CGS1 (Cystathionine gamma-synthase), Chlamydomonas reinhardtii [CHLRE_03g144627v5]

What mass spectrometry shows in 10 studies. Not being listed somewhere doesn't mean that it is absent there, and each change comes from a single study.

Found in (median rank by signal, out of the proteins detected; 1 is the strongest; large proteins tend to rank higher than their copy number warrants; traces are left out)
cultured cells | #470 of 1900 (9 studies, middle half 430 to 690)

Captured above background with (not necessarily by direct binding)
HA-tagged uL5 pull-down (chloramphenicol) vs untagged control pull-down [anti-HA pull-downs from Chlamydomonas reinhardtii cells]: 17× (n=3)
HA-tagged uS3 pull-down (chloramphenicol) vs wild-type untagged control pull-down [anti-HA pull-downs from Chlamydomonas reinhardtii cells]: quantified only in uS3 chloramphenicol (n=3)